I79_025566 (Microtubule-associated protein 6) in Cricetulus griseus

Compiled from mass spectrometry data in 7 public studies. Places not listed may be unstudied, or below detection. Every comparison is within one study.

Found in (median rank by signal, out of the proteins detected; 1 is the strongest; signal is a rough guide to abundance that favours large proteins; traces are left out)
CHO-K1 cells | #370 of 3000 (5 studies, 190 to 1400)
CHO cells | #260 of 1100 (1 study)
CHO-K1GS cells | #1400 of 4700 (1 study)
V79 cells | #1400 of 2200 (1 study)

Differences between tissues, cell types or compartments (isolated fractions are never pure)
Cricetulus griseus CHO-K1 cells; small extracellular vesicles vs soluble host cell protein, late death phase: quantified only in HCP late death (n=2)